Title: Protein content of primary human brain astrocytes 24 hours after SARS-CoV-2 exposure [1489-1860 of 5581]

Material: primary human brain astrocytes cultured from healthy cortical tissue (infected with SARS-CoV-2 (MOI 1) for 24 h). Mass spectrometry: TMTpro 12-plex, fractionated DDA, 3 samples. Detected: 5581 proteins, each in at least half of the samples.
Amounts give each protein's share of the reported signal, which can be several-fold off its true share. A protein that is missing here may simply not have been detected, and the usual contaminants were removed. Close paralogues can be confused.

Transmembrane emp24 domain-containing protein 7 (TMED7): 120 ppm; Actin-related protein 2/3 complex subunit 4 (ARPC4): 120 ppm; Golgi resident protein GCP60 (ACBD3): 120 ppm; AP-1 complex subunit beta-1 (AP1B1): 120 ppm; Heme-binding protein 1 (HEBP1): 120 ppm; CTTNBP2 N-terminal-like protein (CTTNBP2NL): 120 ppm; Ras-related protein Rab-21 (RAB21): 120 ppm; ATP-dependent 6-phosphofructokinase, muscle type (PFKM): 120 ppm; Protein NOXP20 (FAM114A1): 120 ppm; Methionine aminopeptidase 1 (METAP1): 120 ppm; Ras suppressor protein 1 (RSU1): 120 ppm; PHD finger-like domain-containing protein 5A (PHF5A): 120 ppm; Nascent polypeptide-associated complex subunit alpha, muscle-specific form (NACA): 120 ppm; Inactive hydroxysteroid dehydrogenase-like protein 1 (HSDL1): 120 ppm; Ubiquitin-conjugating enzyme E2 H (UBE2H): 120 ppm; Protein tweety homolog 3 (TTYH3): 120 ppm; Piezo-type mechanosensitive ion channel component 1 (PIEZO1): 120 ppm; Regulator of microtubule dynamics protein 1 (RMDN1): 120 ppm; GPI-anchor transamidase component PIGT (PIGT): 120 ppm; Cell surface hyaluronidase CEMIP2 (CEMIP2): 120 ppm; Ceramide synthase 2 (CERS2): 120 ppm; MICOS complex subunit MIC26 (APOO): 120 ppm; Small ribosomal subunit protein mS39 (PTCD3): 120 ppm; Transducin beta-like protein 2 (TBL2): 120 ppm; Ras-related protein Rab-5C (RAB5C): 120 ppm; Synaptojanin-2-binding protein (SYNJ2BP): 120 ppm; Cell migration-inducing and hyaluronan-binding protein (CEMIP): 120 ppm.
Hepatoma-derived growth factor-related protein 3 (HDGFL3): 120 ppm; GRIP1-associated protein 1 (GRIPAP1): 120 ppm; Diacylglycerol kinase alpha (DGKA): 120 ppm; Rho guanine nucleotide exchange factor 2 (ARHGEF2): 120 ppm; Ribosome maturation protein SBDS (SBDS): 120 ppm; CDGSH iron-sulfur domain-containing protein 1 (CISD1): 120 ppm; CCN family member 1 (CCN1): 120 ppm; Metalloreductase STEAP3 (STEAP3): 120 ppm; Heat shock-related 70 kDa protein 2 (HSPA2): 120 ppm; Peptidyl-prolyl cis-trans isomerase FKBP2 (FKBP2): 120 ppm; Eukaryotic translation initiation factor 5 (EIF5): 120 ppm; Protein canopy homolog 3 (CNPY3): 120 ppm; Aflatoxin B1 aldehyde reductase member 2 (AKR7A2): 120 ppm; DNA replication licensing factor MCM6 (MCM6): 120 ppm; 2-oxoisovalerate dehydrogenase subunit alpha, mitochondrial (BCKDHA): 120 ppm; TRIO and F-actin-binding protein (TRIOBP): 120 ppm; Eukaryotic peptide chain release factor subunit 1 (ETF1): 120 ppm; DNA replication licensing factor MCM7 (MCM7): 120 ppm; AP-2 complex subunit alpha-2 (AP2A2): 120 ppm; Eukaryotic translation initiation factor 1A, X-chromosomal (EIF1AX): 120 ppm; NADH dehydrogenase [ubiquinone] iron-sulfur protein 5 (NDUFS5): 120 ppm; Protein PRRC1 (PRRC1): 120 ppm; Adenosine kinase (ADK): 120 ppm; Eukaryotic translation initiation factor 3 subunit F (EIF3F): 120 ppm; Nuclear pore complex protein Nup107 (NUP107): 120 ppm; Serine/arginine-rich splicing factor 11 (SRSF11): 120 ppm; Xaa-Pro aminopeptidase 1 (XPNPEP1): 120 ppm.
Oxaloacetate tautomerase FAHD2A, mitochondrial (FAHD2A): 120 ppm; [Pyruvate dehydrogenase [acetyl-transferring]]-phosphatase 1, mitochondrial (PDP1): 120 ppm; Dedicator of cytokinesis protein 7 (DOCK7): 120 ppm; Regulator of chromosome condensation (RCC1): 120 ppm; Aldehyde dehydrogenase family 3 member A2 (ALDH3A2): 120 ppm; Tetratricopeptide repeat protein 13 (TTC13): 120 ppm; NADH dehydrogenase [ubiquinone] iron-sulfur protein 7, mitochondrial (NDUFS7): 120 ppm; Proteasome subunit beta type-8 (PSMB8): 120 ppm; Splicing factor 3A subunit 2 (SF3A2): 120 ppm; 1,4-alpha-glucan-branching enzyme (GBE1): 120 ppm; Transcription elongation factor A protein 1 (TCEA1): 120 ppm; Peroxisomal acyl-coenzyme A oxidase 3 (ACOX3): 120 ppm; Methionine adenosyltransferase 2 subunit beta (MAT2B): 120 ppm; Carbonyl reductase [NADPH] 1 (CBR1): 120 ppm; HLA class II histocompatibility antigen gamma chain (CD74): 120 ppm; Nucleoside diphosphate kinase 3 (NME3): 120 ppm; Small nuclear ribonucleoprotein Sm D1 (SNRPD1): 120 ppm; Nucleolar complex protein 3 homolog (NOC3L): 120 ppm; V-type proton ATPase subunit S1 (ATP6AP1): 120 ppm; D-3-phosphoglycerate dehydrogenase (PHGDH): 120 ppm; Protein O-glucosyltransferase 3 (POGLUT3): 120 ppm; Calcyclin-binding protein (CACYBP): 120 ppm; Bis(monoacylglycero)phosphate synthase CLN5 (CLN5): 110 ppm; Lysosomal acid phosphatase (ACP2): 110 ppm; Tumor susceptibility gene 101 protein (TSG101): 110 ppm; DnaJ homolog subfamily C member 1 (DNAJC1): 110 ppm; Cell cycle progression protein 1 (CCPG1): 110 ppm.
Thioredoxin-like protein 1 (TXNL1): 110 ppm; Vacuolar protein sorting-associated protein 45 (VPS45): 110 ppm; Charged multivesicular body protein 1b (CHMP1B): 110 ppm; Ataxin-2-like protein (ATXN2L): 110 ppm; Methylcrotonoyl-CoA carboxylase beta chain, mitochondrial (MCCC2): 110 ppm; Serine/arginine-rich splicing factor 5 (SRSF5): 110 ppm; von Willebrand factor A domain-containing protein 1 (VWA1): 110 ppm; Amyloid beta precursor like protein 2 (APLP2): 110 ppm; Small ribosomal subunit protein mS23 (MRPS23): 110 ppm; Neurofilament light polypeptide (NEFL): 110 ppm; Eukaryotic translation initiation factor 3 subunit K (EIF3K): 110 ppm; Large ribosomal subunit protein uL15m (MRPL15): 110 ppm; SH3 and PX domain-containing protein 2B (SH3PXD2B): 110 ppm; Eukaryotic translation initiation factor 3 subunit M (EIF3M): 110 ppm; ADP/ATP translocase 3 (SLC25A6): 110 ppm; Transmembrane protein 33 (TMEM33): 110 ppm; WD repeat-containing protein 18 (WDR18): 110 ppm; Translocon-associated protein subunit alpha (SSR1): 110 ppm; Large ribosomal subunit protein eL43 (RPL37A): 110 ppm; Enhancer of rudimentary homolog (ERH): 110 ppm; 6-phosphogluconolactonase (PGLS): 110 ppm; Profilin-2 (PFN2): 110 ppm; ATP synthase F(0) complex subunit e, mitochondrial (ATP5ME): 110 ppm; ADP-ribosylation factor 4 (ARF4): 110 ppm; Bifunctional methylenetetrahydrofolate dehydrogenase/cyclohydrolase, mitochondrial (MTHFD2): 110 ppm; Glutathione peroxidase 7 (GPX7): 110 ppm; Importin-7 (IPO7): 110 ppm.
Biglycan (BGN): 110 ppm; Proteasome subunit beta type-3 (PSMB3): 110 ppm; Leucine-rich repeat-containing protein 47 (LRRC47): 110 ppm; Glyoxalase domain-containing protein 4 (GLOD4): 110 ppm; Haloacid dehalogenase-like hydrolase domain-containing 5 (HDHD5): 110 ppm; Treacle protein (TCOF1): 110 ppm; Testin (TES): 110 ppm; DNA replication licensing factor MCM5 (MCM5): 110 ppm; DDRGK domain-containing protein 1 (DDRGK1): 110 ppm; Protein S100-A4 (S100A4): 110 ppm; Alpha-crystallin B chain (CRYAB): 110 ppm; Retinol-binding protein 1 (RBP1): 110 ppm; Tissue-type plasminogen activator (PLAT): 110 ppm; E3 ubiquitin-protein ligase TRIP12 (TRIP12): 110 ppm; EF-hand domain-containing protein D2 (EFHD2): 110 ppm; V-type proton ATPase subunit H (ATP6V1H): 110 ppm; NADH dehydrogenase [ubiquinone] 1 alpha subcomplex assembly factor 2 (NDUFAF2): 110 ppm; WD repeat-containing protein 82 (WDR82): 110 ppm; Methyl-CpG-binding protein 2 (MECP2): 110 ppm; DNA replication licensing factor MCM3 (MCM3): 110 ppm; High mobility group nucleosome-binding domain-containing protein 3 (HMGN3): 110 ppm; Secretory carrier-associated membrane protein 1 (SCAMP1): 110 ppm; Alpha-aminoadipic semialdehyde synthase, mitochondrial (AASS): 110 ppm; Glutathione peroxidase 1 (GPX1): 110 ppm; Mitochondrial import inner membrane translocase subunit TIM14 (DNAJC19): 110 ppm; Proton-coupled zinc antiporter SLC30A9, mitochondrial (SLC30A9): 110 ppm; ADP-dependent glucokinase (ADPGK): 110 ppm.
DBIRD complex subunit ZNF326 (ZNF326): 110 ppm; Protein O-glucosyltransferase 2 (POGLUT2): 110 ppm; GTP-binding protein 4 (GTPBP4): 110 ppm; Polypeptide N-acetylgalactosaminyltransferase 10 (GALNT10): 110 ppm; Transmembrane emp24 domain-containing protein 5 (TMED5): 110 ppm; Histone deacetylase 1 (HDAC1): 110 ppm; Cell adhesion molecule 1 (CADM1): 110 ppm; Oxysterol-binding protein-related protein 8 (OSBPL8): 110 ppm; Guanine nucleotide-binding protein subunit alpha-13 (GNA13): 110 ppm; Oligoribonuclease, mitochondrial (REXO2): 110 ppm; All-trans-retinol 13,14-reductase (RETSAT): 110 ppm; Prefoldin subunit 3 (VBP1): 110 ppm; Chloride channel CLIC-like protein 1 (CLCC1): 110 ppm; Caveolae-associated protein 3 (CAVIN3): 110 ppm; pre-rRNA 2'-O-ribose RNA methyltransferase FTSJ3 (FTSJ3): 110 ppm; Zinc finger RNA-binding protein (ZFR): 110 ppm; Inosine triphosphate pyrophosphatase (ITPA): 110 ppm; Cytospin-A (SPECC1L): 110 ppm; Protein NipSnap homolog 2 (NIPSNAP2): 110 ppm; AT-rich interactive domain-containing protein 1A (ARID1A): 110 ppm; Zinc finger protein 512 (ZNF512): 110 ppm; Ubiquitin-conjugating enzyme E2 L3 (UBE2L3): 110 ppm; Adenylate kinase isoenzyme 1 (AK1): 110 ppm; Gamma-enolase (ENO2): 110 ppm; Bcl-2-like protein 13 (BCL2L13): 110 ppm; Major facilitator superfamily domain-containing protein 10 (MFSD10): 110 ppm; Sorting nexin-6 (SNX6): 110 ppm.
S-formylglutathione hydrolase (ESD): 110 ppm; Proline-, glutamic acid- and leucine-rich protein 1 (PELP1): 110 ppm; Ephrin type-B receptor 2 (EPHB2): 110 ppm; AP-3 complex subunit delta-1 (AP3D1): 110 ppm; Lysophosphatidylcholine acyltransferase 2 (LPCAT2): 110 ppm; Acylamino-acid-releasing enzyme (APEH): 110 ppm; Adapter molecule crk (CRK): 110 ppm; PRA1 family protein 2 (PRAF2): 110 ppm; GPI-anchor transamidase component PIGS (PIGS): 110 ppm; Cytochrome c oxidase subunit 7A2, mitochondrial (COX7A2): 110 ppm; Glia maturation factor beta (GMFB): 110 ppm; Eukaryotic translation initiation factor 3 subunit J (EIF3J): 100 ppm; Propionyl-CoA carboxylase alpha chain, mitochondrial (PCCA): 100 ppm; Protein odr-4 homolog (ODR4): 100 ppm; Ras-related protein Rab-5B (RAB5B): 100 ppm; Sickle tail protein homolog (KIAA1217): 100 ppm; CD2-associated protein (CD2AP): 100 ppm; Phospholipase A-2-activating protein (PLAA): 100 ppm; CCHC-type zinc finger nucleic acid binding protein (CNBP): 100 ppm; Small nuclear ribonucleoprotein-associated proteins B and B' (SNRPB): 100 ppm; CD9 antigen (CD9): 100 ppm; Plasminogen receptor (KT) (PLGRKT): 100 ppm; ER membrane protein complex subunit 8 (EMC8): 100 ppm; NAD kinase 2, mitochondrial (NADK2): 100 ppm; Iron-sulfur cluster assembly enzyme ISCU (ISCU): 100 ppm; Collagen alpha-1(IV) chain (COL4A1): 100 ppm; Guanine nucleotide-binding protein subunit alpha-11 (GNA11): 100 ppm.
Large ribosomal subunit protein mL39 (MRPL39): 100 ppm; Glutamine--fructose-6-phosphate aminotransferase [isomerizing] 2 (GFPT2): 100 ppm; MICOS complex subunit MIC25 (CHCHD6): 100 ppm; Cytoplasmic dynein 1 intermediate chain 2 (DYNC1I2): 100 ppm; 2'-5'-oligoadenylate synthase 2 (OAS2): 100 ppm; HEAT repeat-containing protein 1 (HEATR1): 100 ppm; 3-hydroxyisobutyrate dehydrogenase, mitochondrial (HIBADH): 100 ppm; Serine/threonine-protein phosphatase 2A 55 kDa regulatory subunit B alpha isoform (PPP2R2A): 100 ppm; Small nuclear ribonucleoprotein Sm D3 (SNRPD3): 100 ppm; Importin subunit alpha-1 (KPNA2): 100 ppm; Thymocyte nuclear protein 1 (THYN1): 100 ppm; Spartin (SPART): 100 ppm; Quinone oxidoreductase PIG3 (TP53I3): 100 ppm; Coiled-coil domain-containing protein 124 (CCDC124): 100 ppm; Calcium homeostasis endoplasmic reticulum protein (CHERP): 100 ppm; Synaptopodin (SYNPO): 100 ppm; Glycogen [starch] synthase, muscle (GYS1): 100 ppm; Spermine synthase (SMS): 100 ppm; Surfeit locus protein 4 (SURF4): 100 ppm; HLA class I histocompatibility antigen, B alpha chain (HLA-B): 100 ppm; G-rich sequence factor 1 (GRSF1): 100 ppm; RNA-binding protein FXR2 (FXR2): 100 ppm; ADP-ribosylation factor 6 (ARF6): 100 ppm; U6 snRNA-associated Sm-like protein LSm6 (LSM6): 100 ppm; NADH dehydrogenase [ubiquinone] 1 alpha subcomplex subunit 13 (NDUFA13): 100 ppm; Protein NipSnap homolog 3A (NIPSNAP3A): 100 ppm; [F-actin]-monooxygenase MICAL2 (MICAL2): 100 ppm.
Cytoplasmic aconitate hydratase (ACO1): 100 ppm; Peflin (PEF1): 100 ppm; Tumor necrosis factor receptor superfamily member 6 (FAS): 100 ppm; Peroxisomal membrane protein PEX14 (PEX14): 100 ppm; NADH dehydrogenase [ubiquinone] 1 beta subcomplex subunit 4 (NDUFB4): 100 ppm; Probable ATP-dependent RNA helicase DDX6 (DDX6): 100 ppm; Unconventional myosin-Va (MYO5A): 100 ppm; Ubiquitin thioesterase OTUB1 (OTUB1): 100 ppm; U3 small nucleolar RNA-associated protein NOL7 (NOL7): 100 ppm; Receptor-type tyrosine-protein phosphatase eta (PTPRJ): 100 ppm; Retinol dehydrogenase 14 (RDH14): 100 ppm; Exosome complex component 10 (EXOSC10): 100 ppm; Syntenin-1 (SDCBP): 100 ppm; U6 snRNA-associated Sm-like protein LSm4 (LSM4): 100 ppm; F-actin-capping protein subunit alpha-2 (CAPZA2): 100 ppm; Phostensin (PPP1R18): 100 ppm; Poly(rC)-binding protein 2 (PCBP2): 100 ppm; Electron transfer flavoprotein-ubiquinone oxidoreductase, mitochondrial (ETFDH): 100 ppm; Acyl-protein thioesterase 2 (LYPLA2): 100 ppm; Metaxin-1 (MTX1): 100 ppm; Sorting nexin-3 (SNX3): 100 ppm; Serine/arginine-rich splicing factor 2 (SRSF2): 100 ppm; Sorting nexin-1 (SNX1): 100 ppm; Endophilin-B1 (SH3GLB1): 100 ppm; Large ribosomal subunit protein bL17m (MRPL17): 100 ppm; N(G),N(G)-dimethylarginine dimethylaminohydrolase 1 (DDAH1): 100 ppm; Plexin-A1 (PLXNA1): 100 ppm.
SWI/SNF-related matrix-associated actin-dependent regulator of chromatin subfamily A member 4 (SMARCA4): 99 ppm; Cytochrome c oxidase subunit 6B1 (COX6B1): 99 ppm; Ubiquitin-like FUBI-ribosomal protein eS30 fusion protein (FAU): 99 ppm; Guanine nucleotide-binding protein G(I)/G(S)/G(O) subunit gamma-12 (GNG12): 99 ppm; NEDD8-activating enzyme E1 catalytic subunit (UBA3): 99 ppm; Peptidyl-prolyl cis-trans isomerase FKBP1A (FKBP1A): 99 ppm; Signal peptidase complex subunit 3 (SPCS3): 99 ppm; Endoplasmic reticulum lectin 1 (ERLEC1): 99 ppm; KH domain-containing, RNA-binding, signal transduction-associated protein 3 (KHDRBS3): 99 ppm; Protein SEC13 homolog (SEC13): 99 ppm; RRP12-like protein (RRP12): 99 ppm; Bifunctional 3'-phosphoadenosine 5'-phosphosulfate synthase 1 (PAPSS1): 99 ppm; Protein transport protein Sec24D (SEC24D): 98 ppm; Annexin A7 (ANXA7): 98 ppm; Large ribosomal subunit protein uL1m (MRPL1): 98 ppm; Large proline-rich protein BAG6 (BAG6): 98 ppm; eIF5-mimic protein 1 (BZW2): 98 ppm; Secretory carrier-associated membrane protein 3 (SCAMP3): 98 ppm; Acidic leucine-rich nuclear phosphoprotein 32 family member E (ANP32E): 98 ppm; Calcium-binding protein 39 (CAB39): 98 ppm; Ras-related protein Ral-A (RALA): 97 ppm; Ubiquitin carboxyl-terminal hydrolase isozyme L5 (UCHL5): 97 ppm; Interferon-inducible double-stranded RNA-dependent protein kinase activator A (PRKRA): 97 ppm; N-sulphoglucosamine sulphohydrolase (SGSH): 97 ppm; Alpha-taxilin (TXLNA): 97 ppm; Biliverdin reductase A (BLVRA): 97 ppm; Myosin-11 (MYH11): 97 ppm.
DAZ-associated protein 1 (DAZAP1): 97 ppm; Sister chromatid cohesion protein PDS5 homolog A (PDS5A): 96 ppm; Ribosome quality control complex subunit NEMF (NEMF): 96 ppm; NAD(P)H dehydrogenase [quinone] 1 (NQO1): 96 ppm; Ubiquitin carboxyl-terminal hydrolase 10 (USP10): 96 ppm; Protein FAM98B (FAM98B): 96 ppm; Ribosome biogenesis protein WDR12 (WDR12): 96 ppm; Sorcin (SRI): 96 ppm; Splicing factor 45 (RBM17): 96 ppm; Phosphatidylserine synthase 2 (PTDSS2): 96 ppm; Rho-related GTP-binding protein RhoC (RHOC): 95 ppm; Dystroglycan 1 (DAG1): 95 ppm; Nucleoporin p54 (NUP54): 95 ppm; SWI/SNF-related matrix-associated actin-dependent regulator of chromatin subfamily B member 1 (SMARCB1): 95 ppm; Protein SGT1 homolog (SUGT1): 95 ppm; Large ribosomal subunit protein bL28m (MRPL28): 95 ppm; ATP-binding cassette sub-family F member 2 (ABCF2): 95 ppm; Protein PALS2 (PALS2): 95 ppm; SAP domain-containing ribonucleoprotein (SARNP): 94 ppm; F-box-like/WD repeat-containing protein TBL1XR1 (TBL1XR1): 94 ppm; Aspartate--tRNA ligase, mitochondrial (DARS2): 94 ppm; UMP-CMP kinase (CMPK1): 94 ppm; Tyrosine-protein kinase BAZ1B (BAZ1B): 94 ppm; Ribonucleoside-diphosphate reductase large subunit (RRM1): 94 ppm; Small ribosomal subunit protein uS9m (MRPS9): 94 ppm; Double-strand break repair protein MRE11 (MRE11): 94 ppm; Small ribosomal subunit protein uS2m (MRPS2): 94 ppm.
Superkiller complex protein 8 (SKIC8): 94 ppm; Alpha-actinin-3 (ACTN3): 94 ppm; Sister chromatid cohesion protein PDS5 homolog B (PDS5B): 94 ppm; Phosphatidylinositol transfer protein alpha isoform (PITPNA): 94 ppm; Toll-interacting protein (TOLLIP): 93 ppm; Protein mono-ADP-ribosyltransferase PARP9 (PARP9): 93 ppm; ADP-sugar pyrophosphatase (NUDT5): 93 ppm; Ran-specific GTPase-activating protein (RANBP1): 93 ppm; Histone H1.1 (H1-1): 93 ppm; m-AAA protease-interacting protein 1, mitochondrial (MAIP1): 93 ppm; Fragile X messenger ribonucleoprotein 1 (FMR1): 92 ppm; ATP synthase subunit s, mitochondrial (DMAC2L): 92 ppm; ADP-ribosylation factor-like protein 8B (ARL8B): 92 ppm; THO complex subunit 2 (THOC2): 92 ppm; Schlafen family member 5 (SLFN5): 92 ppm; Collagen alpha-2(V) chain (COL5A2): 92 ppm; Histidine--tRNA ligase, mitochondrial (HARS2): 92 ppm; ATP-dependent RNA helicase DHX29 (DHX29): 92 ppm; Eukaryotic initiation factor 4A-II (EIF4A2): 92 ppm; Developmentally-regulated GTP-binding protein 1 (DRG1): 92 ppm; Large ribosomal subunit protein mL62 (MRPL58): 91 ppm; Protein phosphatase methylesterase 1 (PPME1): 91 ppm; Antiviral innate immune response effector IFIT1 (IFIT1): 91 ppm; Ciliary rootlet coiled-coil protein 2 (CROCC2): 91 ppm; mRNA cap guanine-N(7) methyltransferase (RNMT): 91 ppm; Mitofusin-2 (MFN2): 91 ppm; FMR1-interacting protein NUFIP2 (NUFIP2): 91 ppm.
Casein kinase II subunit alpha' (CSNK2A2): 91 ppm; Dual specificity mitogen-activated protein kinase kinase 1 (MAP2K1): 91 ppm; Selenoprotein F (SELENOF): 91 ppm; Protein transport protein Sec24C (SEC24C): 91 ppm; L-xylulose reductase (DCXR): 90 ppm; Diablo IAP-binding mitochondrial protein (DIABLO): 90 ppm; Mitochondrial import inner membrane translocase subunit TIM50 (TIMM50): 90 ppm; High mobility group nucleosome-binding domain-containing protein 4 (HMGN4): 90 ppm; Thimet oligopeptidase (THOP1): 90 ppm; Phospholipid hydroperoxide glutathione peroxidase GPX4 (GPX4): 90 ppm; Optineurin (OPTN): 90 ppm; Acyl-coenzyme A thioesterase 13 (ACOT13): 90 ppm; Nuclear cap-binding protein subunit 1 (NCBP1): 90 ppm; Calcium-transporting ATPase type 2C member 1 (ATP2C1): 90 ppm; ER membrane protein complex subunit 10 (EMC10): 90 ppm; NADH dehydrogenase [ubiquinone] iron-sulfur protein 6, mitochondrial (NDUFS6): 90 ppm; Cyclin-dependent kinase 1 (CDK1): 90 ppm; Mitochondrial import receptor subunit TOM40 homolog (TOMM40): 90 ppm; NADH dehydrogenase [ubiquinone] 1 beta subcomplex subunit 9 (NDUFB9): 90 ppm; Scaffold attachment factor B2 (SAFB2): 90 ppm; Mitogen-activated protein kinase 1 (MAPK1): 90 ppm; Neudesin (NENF): 90 ppm; Transforming growth factor beta-1-induced transcript 1 protein (TGFB1I1): 90 ppm; Ubiquitin-like domain-containing CTD phosphatase 1 (UBLCP1): 90 ppm; Mitochondrial Rho GTPase 2 (RHOT2): 90 ppm; Beta-glucuronidase (GUSB): 89 ppm; DnaJ homolog subfamily C member 5 (DNAJC5): 89 ppm.
Plexin-B1 (PLXNB1): 89 ppm; COP9 signalosome complex subunit 6 (COPS6): 89 ppm; Lipase maturation factor 2 (LMF2): 89 ppm; Alpha-ketoglutarate-dependent dioxygenase FTO (FTO): 89 ppm; Ras-related protein Rab-23 (RAB23): 89 ppm; RUS family member 1 (RUSF1): 89 ppm; E3 ubiquitin-protein ligase BRE1B (RNF40): 89 ppm; Pumilio homolog 3 (PUM3): 89 ppm; V-type proton ATPase subunit D (ATP6V1D): 89 ppm; Synaptogyrin-2 (SYNGR2): 89 ppm; Actin-like protein 6A (ACTL6A): 89 ppm; Galactosylgalactosylxylosylprotein 3-beta-glucuronosyltransferase 3 (B3GAT3): 89 ppm; N-acylneuraminate cytidylyltransferase (CMAS): 89 ppm; Nuclear factor NF-kappa-B p100 subunit (NFKB2): 89 ppm; Tubulin-specific chaperone A (TBCA): 89 ppm; 2'-5'-oligoadenylate synthase 3 (OAS3): 89 ppm; Reticulon-3 (RTN3): 88 ppm; Ras-related C3 botulinum toxin substrate 1 (RAC1): 88 ppm; Epididymis-specific alpha-mannosidase (MAN2B2): 88 ppm; Transmembrane protein 245 (TMEM245): 88 ppm; Mammalian ependymin-related protein 1 (EPDR1): 88 ppm.